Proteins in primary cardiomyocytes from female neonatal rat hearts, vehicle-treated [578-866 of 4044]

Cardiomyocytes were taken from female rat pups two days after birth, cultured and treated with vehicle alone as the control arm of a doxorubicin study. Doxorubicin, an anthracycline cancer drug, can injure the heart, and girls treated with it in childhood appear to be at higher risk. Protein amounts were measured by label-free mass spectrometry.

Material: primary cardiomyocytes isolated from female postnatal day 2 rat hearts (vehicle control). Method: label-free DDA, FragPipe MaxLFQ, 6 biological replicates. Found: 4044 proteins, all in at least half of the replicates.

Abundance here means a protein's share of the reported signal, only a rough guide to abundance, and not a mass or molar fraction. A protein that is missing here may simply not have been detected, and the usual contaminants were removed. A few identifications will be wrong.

- Suclg1 (Succinate--CoA ligase) [A6IAE0] | 310 ppm
- Lrpprc (Leucine-rich PPR motif-containing protein, mitochondrial) [A6H9I4] | 310 ppm
- Cnpy2 (Canopy 2 homolog (Zebrafish)) [A0A8I6APW9] | 310 ppm
- Sar1a (small monomeric GTPase) [A0A8I5ZTV6] | 310 ppm
- Rpl36 (60S ribosomal protein L36) [A6KQW5] | 310 ppm
- Pdap1 (PDGFA associated protein 1) [A6K1F8] | 310 ppm
- Rpl23 (Large ribosomal subunit protein uL14) [A6HIM8] | 310 ppm
- Ppid (Peptidyl-prolyl cis-trans isomerase) [A6J5S1] | 310 ppm
- G6pd (Glucose-6-phosphate 1-dehydrogenase) [A6KRP9] | 310 ppm
- Ppp1r7 (Protein phosphatase 1 regulatory subunit 7) [A6JQY6] | 310 ppm
- Cox7c (Cytochrome c oxidase subunit 7C, mitochondrial) [P80432] | 310 ppm
- Cttn (Src substrate cortactin) [A6HYF4] | 310 ppm
- Rpl34 (Large ribosomal subunit protein eL34) [A6HVR8] | 310 ppm
- Tax1bp3 (Tax1-binding protein 3) [A6HGI4] | 300 ppm
- Srsf5 (Serine/arginine-rich splicing factor 5) [A6JDK6] | 300 ppm
- RGD1561067_predicted (Similar to RNA binding protein gene with multiple splicing (Predicted), isoform CRA_c) [A6IVQ8] | 300 ppm
- Vapb (Vesicle-associated membrane protein, associated protein B and C) [A6KL13] | 300 ppm, seen in 5 of 6
- Psma6 (Proteasome subunit alpha type) [A6HBM1] | 300 ppm
- Lman2 (Lman2 protein) [B0BNG3] | 300 ppm
- Psma3 (Proteasome subunit alpha type) [A6HC06] | 300 ppm
- Thbs1 (Thrombospondin-1) [A6HP99] | 300 ppm
- rCG_32122 (RCG32122, isoform CRA_a) [A6JXL0] | 300 ppm
- Sub1 (Activated RNA polymerase II transcriptional coactivator p15) [A6KJQ6] | 300 ppm
- Serpinb2 (Serine (Or cysteine) proteinase inhibitor, clade B, member 2) [A6JSV9] | 300 ppm
- rCG_30290 (CD9 antigen) [A6ILU5] | 300 ppm
- Eif2s2 (Eukaryotic translation initiation factor 2 subunit 2) [F7FE42] | 300 ppm
- Ssr4 (Translocon-associated protein subunit delta) [A6KRV0] | 300 ppm
- Ptgis (Prostacyclin synthase) [A6JXJ3] | 300 ppm
- Aimp1 (Small inducible cytokine subfamily E, member 1) [A0A8I5Y7U7] | 300 ppm
- Myh10 (Myosin-10) [A6HFL0] | 300 ppm
- Letm1 (Mitochondrial proton/calcium exchanger protein) [A6IK50] | 300 ppm
- Anxa11 (Annexin) [A6KMI0] | 300 ppm
- Rpl21 (Large ribosomal subunit protein eL21) [A6K1C4] | 300 ppm, seen in 5 of 6
- Gsto1 (Glutathione S-transferase omega) [F7F9Z0] | 300 ppm
- Ube2d3 (E2 ubiquitin-conjugating enzyme) [A6HVX6] | 290 ppm, seen in 5 of 6
- Ak3 (GTP:AMP phosphotransferase AK3, mitochondrial) [A0A8I6G902] | 290 ppm
- Gng12 (Guanine nucleotide-binding protein subunit gamma) [A6KF41] | 290 ppm, seen in 5 of 6
- Rsu1 (Ras suppressor protein 1) [A6JM38] | 290 ppm
- Synpo2l (Synaptopodin 2-like protein) [A6KKP4] | 290 ppm
- Dbnl (Drebrin-like protein) [A6IKP2] | 290 ppm
- Idh3b (Isocitrate dehydrogenase) [A6HQ80] | 290 ppm
- Cct6a (T-complex protein 1 subunit zeta) [Q3MHS9] | 290 ppm
- Glipr2 (Golgi-associated plant pathogenesis-related protein 1) [A6IJ61] | 290 ppm
- Skp1 (S-phase kinase-associated protein 1) [A6HEA2] | 290 ppm
- Pvr (Poliovirus receptor) [F7FK02] | 290 ppm
- Ndufv1 (NADH dehydrogenase [ubiquinone] flavoprotein 1, mitochondrial) [A0A8I6ALF5] | 290 ppm
- Tmx4 (Thioredoxin domain containing 13) [A6HQI5] | 290 ppm
- Erp44 (Endoplasmic reticulum resident protein 44) [F7FLN3] | 290 ppm
- Stx12 (Syntaxin-12) [G3V7P1] | 290 ppm
- Rangap1 (Ran GTPase-activating protein 1) [A6HT14] | 290 ppm
- Atp2a1 (Calcium-transporting ATPase) [A6I958] | 290 ppm
- Hadh (Hydroxyacyl-coenzyme A dehydrogenase, mitochondrial) [A6HVS6] | 290 ppm
- P4ha1 (Prolyl 4-hydroxylase subunit alpha-1) [A6K3U6] | 290 ppm
- Pafah1b2 (Platelet-activating factor acetylhydrolase IB subunit alpha2) [A6J468] | 290 ppm
- Rbbp7 (Retinoblastoma binding protein 7, isoform CRA_c) [A6K2N8] | 290 ppm
- Map1a (Microtubule-associated protein 1 A, isoform CRA_c) [A6HPN2] | 280 ppm
- Rpn1 (Dolichyl-diphosphooligosaccharide--protein glycosyltransferase subunit 1) [M0R941] | 280 ppm
- Sh3bgrl1 (SH3 domain-binding glutamic acid-rich-like protein) [B5DFD8] | 280 ppm, seen in 5 of 6
- Sec61b (Protein transport protein Sec61 subunit beta) [F7F271] | 280 ppm
- Cdc37 (Hsp90 co-chaperone Cdc37) [A6JNP5] | 280 ppm
- Snx3 (Sorting nexin-3) [A6K6Y8] | 280 ppm
- Scarb2 (Scavenger receptor class B, member 2, isoform CRA_a) [A6KK69] | 280 ppm
- Vasp (Vasodilator-stimulated phosphoprotein) [A6J8L5] | 280 ppm
- Psmd2 (26S proteasome non-ATPase regulatory subunit 2) [A6JS97] | 280 ppm
- Fn1 (Fibronectin) [A6KFG5] | 280 ppm
- Lman1 (Lectin, mannose-binding, 1, isoform CRA_a) [A6IXS2] | 280 ppm
- Clta (Clathrin light chain) [A6IJ63] | 280 ppm
- Ensa (Alpha-endosulfine) [A6K302] | 270 ppm
- Rpl19 (Ribosomal protein L19) [A6HIP8] | 270 ppm
- Cnn1 (Calponin) [A6JNY4] | 270 ppm
- Snu13 (NHP2-like protein 1) [A6HT44] | 270 ppm
- Cavin3 (Protein kinase C, delta binding protein) [A6I7I4] | 270 ppm
- Chmp4bl1 (RCG37275, isoform CRA_b) [A6KI03] | 270 ppm
- Pin1 (Peptidyl-prolyl cis-trans isomerase) [B0BNL2] | 270 ppm
- Pfdn1 (Prefoldin subunit 1) [A6J311] | 270 ppm
- Psmc3 (26S proteasome regulatory subunit 6A) [F7EY30] | 270 ppm
- Capza2 (F-actin-capping protein subunit alpha) [A6IE30] | 270 ppm
- Fis1 (Mitochondrial fission 1 protein) [P84817] | 270 ppm
- Psme2 (Proteasome activator complex subunit 2) [A6KH16] | 270 ppm
- Rhoc (Ras homolog gene family, member C (Predicted), isoform CRA_a) [A6K3P6] | 270 ppm, seen in 5 of 6
- Snrpd3 (Small nuclear ribonucleoprotein Sm D3) [A6JKJ9] | 270 ppm
- Tomm20 (Mitochondrial import receptor subunit TOM20 homolog) [A6KJ54] | 270 ppm, seen in 5 of 6
- Psap (Prosaposin) [A6K3W9] | 270 ppm
- Mycbp (RCG31143) [A6IS38] | 270 ppm, seen in 5 of 6
- rCG_42329 (RCG42329, isoform CRA_a) [A6KFR2] | 270 ppm
- Cdc42 (Cell division control protein 42 homolog) [A6ITD3] | 260 ppm
- P4ha2 (procollagen-proline 4-dioxygenase) [A6HEG7] | 260 ppm
- Pls3 (Plastin-3) [A6KGB3] | 260 ppm
- Rpl35 (Large ribosomal subunit protein uL29) [A6JEV9] | 260 ppm
- LOC499022 (Similar to quaking homolog, KH domain RNA binding isoform HQK-6, isoform CRA_a) [A6KK03] | 260 ppm
- Khdrbs1 (KH domain-containing, RNA-binding, signal transduction-associated protein 1) [A6ISL8] | 260 ppm
- Cct4 (T-complex protein 1 subunit delta) [A6JQ63] | 260 ppm
- Actr3 (ARP3 actin-related protein 3 homolog (Yeast)) [A6K818] | 260 ppm
- Prep (Prolyl endopeptidase) [A6K6V5] | 260 ppm, seen in 5 of 6
- Npc2 (NPC intracellular cholesterol transporter 2) [A6JDY2] | 260 ppm
- Idh1 (Isocitrate dehydrogenase) [A6IPJ5] | 260 ppm
- Coq8a (Atypical kinase COQ8A, mitochondrial) [A6JGG2] | 260 ppm
- Lamc1 (Laminin subunit gamma-1) [A6ICU8] | 260 ppm
- Enah (Protein enabled homolog) [A6JGK6] | 260 ppm
- Glrx3 (Glutaredoxin-3) [A6HX85] | 260 ppm
- Snrpg (Small nuclear ribonucleoprotein G) [F7F7T6] | 260 ppm
- Eci2 (Enoyl-CoA delta isomerase 2) [A6J7E6] | 260 ppm
- Septin9 (Septin-9) [A6HL10] | 260 ppm
- Gnao1 (Guanine nucleotide-binding protein G(o) subunit alpha) [A6JY81] | 260 ppm
- Capns1 (Calpain, small subunit 1, isoform CRA_a) [A6J9U9] | 260 ppm
- Rpl30 (Large ribosomal subunit protein eL30) [A6HEB4] | 260 ppm
- Api5 (Apoptosis inhibitor 5) [F7EZ33] | 260 ppm
- Psmd11 (26S proteasome non-ATPase regulatory subunit 11) [A6HHB7] | 260 ppm
- Uqcrh (Cytochrome b-c1 complex subunit 6) [A6JZ59] | 260 ppm, seen in 4 of 6
- Psmb6 (Proteasome subunit beta) [A6HG61] | 250 ppm
- Cav1 (Caveolin) [Q2IBC6] | 250 ppm
- Eif3g (Eukaryotic translation initiation factor 3 subunit G) [Q5RK09] | 250 ppm
- Cbx3 (Chromobox homolog 3 (HP1 gamma homolog, Drosophila)) [A0JPM8] | 250 ppm
- Atp6v1g1 (V-type proton ATPase subunit G) [B2GUV5] | 250 ppm
- Matr3 (Matrin-3) [A6J2X6] | 250 ppm
- Eif4e (Eukaryotic translation initiation factor 4E) [A6HW37] | 250 ppm
- Pfdn2 (Prefoldin subunit 2) [A6JFY7] | 250 ppm
- Eno3 (Beta-enolase) [A6HG88] | 250 ppm
- Eif3k (Eukaryotic translation initiation factor 3 subunit K) [A6J9M3] | 250 ppm
- Btf3l4 (Transcription factor BTF3) [A6JYW3] | 250 ppm, seen in 5 of 6
- Jpt1 (HN1) [A0A059NZR0] | 250 ppm
- Rps19 (Small ribosomal subunit protein eS19) [A6J917] | 250 ppm
- Pgrmc2 (Progesterone receptor membrane component 2, isoform CRA_a) [A6II47] | 250 ppm
- Psmd7 (26S proteasome non-ATPase regulatory subunit 7) [A6IZ06] | 250 ppm
- Arf1 (ADP-ribosylation factor) [A6HEZ7] | 250 ppm
- Cse1l (Exportin-2) [A6JXI1] | 250 ppm
- Hint2 (Histidine triad nucleotide binding protein 2 (Predicted), isoform CRA_a) [A6IJ43] | 250 ppm
- Hnrnph1 (Heterogeneous nuclear ribonucleoprotein H1, isoform CRA_b) [A6HE17] | 250 ppm
- Scamp1 (Secretory carrier-associated membrane protein) [A6I4W5] | 250 ppm
- Rpl32 (RCG29682, isoform CRA_a) [A6IKZ7] | 240 ppm, seen in 5 of 6
- Acp1 (Low molecular weight phosphotyrosine protein phosphatase) [A6HB36] | 240 ppm
- Etfdh (Electron transfer flavoprotein-ubiquinone oxidoreductase) [F2W8A8] | 240 ppm
- Tmem109 (Transmembrane protein 109, isoform CRA_a) [A6I065] | 240 ppm
- Ndufc2 (NADH dehydrogenase [ubiquinone] 1 subunit C2) [F7FFG0] | 240 ppm, seen in 5 of 6
- Psmb7 (Proteasome (Prosome, macropain) subunit, beta type 7) [A6JEU7] | 240 ppm
- Hnrnpc (Heterogeneous nuclear ribonucleoprotein C, isoform CRA_a) [A6KEG3] | 240 ppm
- Ube2m (NEDD8-conjugating enzyme UBC12) [A6KQK5] | 240 ppm
- Actr1a (ARP1 actin-related protein 1 homolog A (Yeast) (Predicted), isoform CRA_a) [A6JHM5] | 240 ppm
- Vnn1 (Pantetheinase) [F7FPD6] | 240 ppm
- rCG_26696 (non-specific serine/threonine protein kinase) [A6HMI4] | 240 ppm
- Eif3j (Eukaryotic translation initiation factor 3 subunit J) [A6HPR3] | 240 ppm
- Ldlr (Low-density lipoprotein receptor) [A6JNU1] | 240 ppm
- Acsl1 (Long-chain-fatty-acid--CoA ligase) [A6JPN3] | 240 ppm
- Rpl18a (Large ribosomal subunit protein eL20) [A6K9Y3] | 240 ppm
- Capza1 (F-actin-capping protein subunit alpha) [A6K3Q0] | 240 ppm
- Pea15 (Astrocytic phosphoprotein PEA-15) [A6JG35] | 240 ppm
- Coa3 (Cytochrome c oxidase assembly factor 3) [A6HJA1] | 240 ppm
- Rps23 (Small ribosomal subunit protein uS12) [A6I4N9] | 240 ppm
- Cndp2 (Cytosolic non-specific dipeptidase) [A6K5L5] | 240 ppm
- Ktn1 (RCG61305, isoform CRA_a) [A6KE57] | 230 ppm
- Psmc4 (26S proteasome regulatory subunit 6B) [A6J9G3] | 230 ppm
- Cmpk1 (UMP-CMP kinase) [A6JZ28] | 230 ppm
- Septin2 (Septin) [A6JR12] | 230 ppm
- Nudc (Nuclear migration protein nudC) [A6ISX3] | 230 ppm
- Rpl28 (Large ribosomal subunit protein eL28) [Q642E2] | 230 ppm
- Cct7 (T-complex protein 1 subunit eta) [A6IAS3] | 230 ppm
- Ctnnd1 (Catenin (Cadherin associated protein), delta 1 (Predicted), isoform CRA_a) [A6HMQ5] | 230 ppm
- Ssb (Lupus La protein homolog) [Q66HM7] | 230 ppm
- Hebp1 (Heme-binding protein 1) [A0A9K3Y6Z3] | 230 ppm
- Denr (Density-regulated protein) [B0BNB2] | 230 ppm
- Edf1 (Endothelial differentiation-related factor 1) [B0BNJ5] | 230 ppm
- Tardbp (TAR DNA-binding protein 43) [A6IU84] | 230 ppm
- Crk (Adapter molecule crk) [A6HGT2] | 230 ppm
- H1f0 (Histone H1.0) [A6HSN8] | 230 ppm
- Glud1 (Glutamate dehydrogenase 1, mitochondrial) [A6KFS5] | 230 ppm
- Nit2 (Omega-amidase NIT2) [A6IQN1] | 230 ppm
- Snrpa (U1 small nuclear ribonucleoprotein A) [A0A9K3Y6T2] | 230 ppm
- Pa2g4 (Proliferation-associated protein 2G4) [Q6AYD3] | 230 ppm
- Tst (Sulfurtransferase) [A6HSJ7] | 230 ppm
- Ahcy (Adenosylhomocysteinase) [A6KI17] | 230 ppm
- Atp6v1e1 (ATPase, H+ transporting, V1 subunit E isoform 1, isoform CRA_a) [A6ILB2] | 230 ppm
- Plxnb2 (Plexin-B2) [A6K7K6] | 230 ppm
- rCG_22435 (BAG family molecular chaperone regulator 2) [A6IN93] | 230 ppm
- Usp14 (Ubiquitin carboxyl-terminal hydrolase) [Q5U2N2] | 230 ppm
- Nucb1 (Nucleobindin-1) [A6JB42] | 230 ppm
- Tomm22 (Mitochondrial import receptor subunit TOM22 homolog) [Q75Q41] | 230 ppm
- Eif3s5_predicted (Deubiquitinating enzyme eIF3f) [A6I7V3] | 230 ppm
- Psma2 (Proteasome subunit alpha type) [A6K9C2] | 230 ppm, seen in 5 of 6
- Ctsl (Cathepsin L) [I2FHN3] | 230 ppm
- Pacsin2 (Protein kinase C and casein kinase substrate in neurons 2, isoform CRA_b) [A6HT91] | 230 ppm
- Pcna (Proliferating cell nuclear antigen) [A6HQF8] | 220 ppm
- Prkar2a (cAMP-dependent protein kinase type II-alpha regulatory subunit) [P12368] | 220 ppm
- Atic (Bifunctional purine biosynthesis protein ATIC) [A6KFG3] | 220 ppm
- Stmn1 (Stathmin) [A6IT24] | 220 ppm
- Fkbp2 (peptidylprolyl isomerase) [A6HZK7] | 220 ppm
- Ivd (Isovaleryl-CoA dehydrogenase, mitochondrial) [A6HPD3] | 220 ppm
- Tra2b (Transformer-2 protein homolog beta) [A6JS59] | 220 ppm
- Rpl9 (Large ribosomal subunit protein uL6) [A6JDE3] | 220 ppm
- Fasn (Fatty acid synthase) [A6HLK3] | 220 ppm
- Gmfb (Glia maturation factor) [A6KE25] | 220 ppm
- Hnrnpl (RCG53531, isoform CRA_a) [A6J9L2] | 220 ppm
- Rpl10 (RCG43853) [A6KRS1] | 220 ppm, seen in 5 of 6
- Eif3a (Eukaryotic translation initiation factor 3 subunit A) [A6JIA5] | 220 ppm
- Iah1 (Isoamyl acetate-hydrolyzing esterase 1 homolog) [B5DER3] | 220 ppm
- Rtn3 (Reticulon) [A6HZP8] | 220 ppm, seen in 5 of 6
- Bcam (Basal cell adhesion molecule) [Q9ESS6] | 220 ppm
- Pgrmc1 (Membrane-associated progesterone receptor component 1) [A6JMF3] | 220 ppm
- Rab8a (small monomeric GTPase) [F8V328] | 220 ppm, seen in 5 of 6
- Ddx39b (RNA helicase) [A6KTX4] | 220 ppm, seen in 5 of 6
- Cyb5a (Cytochrome b5) [A6K5L8] | 220 ppm
- Apobec2 (mRNA(cytosine(6666)) deaminase) [F7F9T5] | 220 ppm, seen in 5 of 6
- Itga1 (Integrin alpha-1) [A6I5T3] | 220 ppm
- Flnb (Filamin, beta (Predicted)) [A6K0C4] | 220 ppm
- Glg1 (Golgi apparatus protein 1) [A6IZ85] | 220 ppm
- Fdx1 (Adrenal ferredoxin) [A6J4I2] | 220 ppm
- Rpl29 (60S ribosomal protein L29) [A6I2R0] | 210 ppm, seen in 5 of 6
- B2m (Beta-2-microglobulin) [A6HPR6] | 210 ppm
- Gprc5a (G protein-coupled receptor, family C, group 5, member A) [A1A5R2] | 210 ppm, seen in 4 of 6
- Cox6a2 (Cytochrome c oxidase subunit) [A6I9Y9] | 210 ppm
- Tpp1 (Tripeptidyl-peptidase 1) [A6I7N0] | 210 ppm
- Ppp1r12b (Protein phosphatase 1 regulatory subunit) [A6ICC9] | 210 ppm
- Sgta (Small glutamine-rich tetratricopeptide repeat-containing protein alpha) [A6K8D2] | 210 ppm
- Txndc17 (Thioredoxin domain-containing protein 17) [B0K010] | 210 ppm
- Psme3 (Proteasome activator complex subunit 3) [A0A8I6GJ57] | 210 ppm
- Tubb2a (Tubulin beta chain) [A6J7G7] | 210 ppm
- Slc8a1 (Sodium/calcium exchanger 1) [A6H9N8] | 210 ppm
- Eif2s3 (Eukaryotic translation initiation factor 2 subunit 3, X-linked) [P81795] | 210 ppm
- Cdh13 (Cadherin-13) [A0A096MK38] | 210 ppm
- Psmb4 (Proteasome subunit beta) [A6K2T2] | 210 ppm
- Acadm (Medium-chain specific acyl-CoA dehydrogenase, mitochondrial) [A6HWP6] | 210 ppm
- Usp5 (Ubiquitin carboxyl-terminal hydrolase) [A6ILL7] | 210 ppm
- Serpine1 (Plasminogen activator inhibitor 1) [A6J047] | 210 ppm, seen in 5 of 6
- Shmt2 (Serine hydroxymethyltransferase) [A6HQW0] | 210 ppm
- Bag6 (Large proline-rich protein BAG6) [Q6MG49] | 210 ppm
- Psmd13 (26S proteasome non-ATPase regulatory subunit 13) [B0BN93] | 210 ppm
- Rps26 (40S ribosomal protein S26) [A6KSG0] | 210 ppm
- Septin11 (Septin-11) [B3GNI6] | 210 ppm
- Htra1 (Serine protease HTRA1) [Q9QZK5] | 210 ppm
- Niban2 (Protein Niban 2) [B4F7E8] | 210 ppm
- Hars1 (Histidine--tRNA ligase, cytoplasmic) [Q4QQV4] | 210 ppm
- Rpn2 (Dolichyl-diphosphooligosaccharide--protein glycosyltransferase subunit 2) [A6JWR7] | 210 ppm, seen in 5 of 6
- Psip1 (PC4 and SFRS1-interacting protein) [F1SW39] | 210 ppm
- Map1lc3a (Microtubule-associated protein 1 light chain 3 alpha, isoform CRA_c) [A6KI24] | 210 ppm, seen in 5 of 6
- Tfrc (Transferrin receptor protein 1) [Q99376] | 210 ppm
- Slirp (SRA stem-loop-interacting RNA-binding protein, mitochondrial) [A6JEA9] | 210 ppm, seen in 5 of 6
- Pfdn4 (Prefoldin subunit 4) [A6JXS7] | 210 ppm
- Hsd17b10 (3-hydroxyacyl-CoA dehydrogenase type-2) [B0BMW2] | 200 ppm
- Thy1 (Thy-1 membrane glycoprotein) [A6J3U9] | 200 ppm, seen in 5 of 6
- Pnpo (Pyridoxine-5'-phosphate oxidase) [A6HIH6] | 200 ppm
- Tmod1 (Tropomodulin 1) [F7ELP2] | 200 ppm
- Kpna2 (Importin subunit alpha) [F7F4Z2] | 200 ppm
- Timm8b (Mitochondrial import inner membrane translocase subunit) [A6J4E1] | 200 ppm
- Mesd (LRP chaperone MESD) [A6JCN1] | 200 ppm
- Pgam2 (Phosphoglycerate mutase) [A6IKP7] | 200 ppm
- Macf1 (Actin cross-linking family 7) [A6IS30] | 200 ppm
- Aldh9a1 (4-trimethylaminobutyraldehyde dehydrogenase) [A6IDL4] | 200 ppm
- Rbm8a (RNA-binding protein 8A) [A6K380] | 200 ppm
- Pawr (PRKC, apoptosis, WT1, regulator) [A6IGE0] | 200 ppm
- Dnpep (Aspartyl aminopeptidase) [A6JW17] | 200 ppm
- Gnb1 (Guanine nucleotide binding protein, beta 1, isoform CRA_a) [A6IUQ6] | 200 ppm
- Idh3g (Isocitrate dehydrogenase) [A6KRV1] | 200 ppm
- Cisd2 (CDGSH iron-sulfur domain-containing protein 2) [A6HVX1] | 200 ppm
- Ndufb7 (NADH dehydrogenase [ubiquinone] 1 beta subcomplex subunit 7) [A6IYE2] | 200 ppm
- Hsph1 (Heat shock protein 105 kDa) [A6K161] | 200 ppm
- Lama5 (Laminin subunit alpha-5) [A6KMB1] | 200 ppm
- rCG_62684 (Peptidyl-prolyl cis-trans isomerase) [A6J5S0] | 200 ppm
- Lrrfip1 (Similar to FLI-LRR associated protein-1, isoform CRA_a) [A6JQN7] | 200 ppm
- Atxn10 (Ataxin-10) [A6HTE2] | 200 ppm
- Vamp8 (Vesicle-associated membrane protein 8) [A6IAB7] | 200 ppm
- rCG_31964 (RCG31964, isoform CRA_b) [A6KDT4] | 200 ppm
- Gpx1 (Glutathione peroxidase) [Q6PDW8] | 200 ppm
- Ehd1 (EH domain-containing protein 1) [A6HZF9] | 200 ppm
- Hgs (Hepatocyte growth factor-regulated tyrosine kinase substrate) [A6HLD6] | 200 ppm, seen in 5 of 6
- Eea1 (Early endosome antigen 1) [A6IG51] | 200 ppm
- Eif6 (Eukaryotic translation initiation factor 6) [Q3KRD8] | 200 ppm
- Hdlbp (Vigilin) [A6JR00] | 200 ppm
- Ndufs7 (NADH dehydrogenase [ubiquinone] iron-sulfur protein 7, mitochondrial) [A0A8I6B2Z5] | 200 ppm
- Dnajb4 (DnaJ (Hsp40) homolog, subfamily B, member 4) [A0A9K3Y755] | 200 ppm
- Psmc2 (26S proteasome regulatory subunit 7) [A6K5A1] | 200 ppm
- rCG_36786 (RCG36786, isoform CRA_b) [A6JS92] | 200 ppm
- Tfam (Transcription factor A, mitochondrial) [A6JKP1] | 190 ppm
- Phpt1 (14 kDa phosphohistidine phosphatase) [A6JT83] | 190 ppm, seen in 5 of 6
- Pcmt1 (Protein-L-isoaspartate O-methyltransferase) [A6JP10] | 190 ppm, seen in 5 of 6
- Pcnp (PEST proteolytic signal-containing nuclear protein) [A6IQQ1] | 190 ppm
- Aldoc (Fructose-bisphosphate aldolase) [A6HH35] | 190 ppm
- Gspt1 (G1 to S phase transition 1) [M0RC00] | 190 ppm
- Txndc5 (Thioredoxin domain-containing protein 5) [A6J7A3] | 190 ppm
- M6pr (Cation-dependent mannose-6-phosphate receptor) [A6ILE1] | 190 ppm
- RGD1309710_predicted (Similar to RIKEN cDNA 0610038D11 (Predicted), isoform CRA_a) [A6HZJ3] | 190 ppm, seen in 4 of 6
- Eif5 (Eukaryotic translation initiation factor 5) [A6KBR3] | 190 ppm
- Aars1 (Alanine--tRNA ligase, cytoplasmic) [P50475] | 190 ppm
- Dnajb11 (DnaJ homolog subfamily B member 11) [A6JS52] | 190 ppm, seen in 5 of 6
- Ndufv3 (NADH dehydrogenase (Ubiquinone) flavoprotein 3-like, isoform CRA_a) [A6JJZ9] | 190 ppm
- Aldh6a1 (Methylmalonate-semialdehyde/malonate-semialdehyde dehydrogenase [acylating], mitochondrial) [A6JDW8] | 190 ppm
- H2ax (Histone H2A) [A6J3X1] | 190 ppm
- Ssbp1 (Single-stranded DNA-binding protein, mitochondrial) [A6IEX3] | 190 ppm
- Ndufa9 (NADH dehydrogenase [ubiquinone] 1 alpha subcomplex subunit 9, mitochondrial) [Q5BK63] | 190 ppm, seen in 5 of 6
- Gpc1 (Glypican-1) [A6JQV9] | 190 ppm
- Rpl35a (Large ribosomal subunit protein eL33) [A6IRM5] | 190 ppm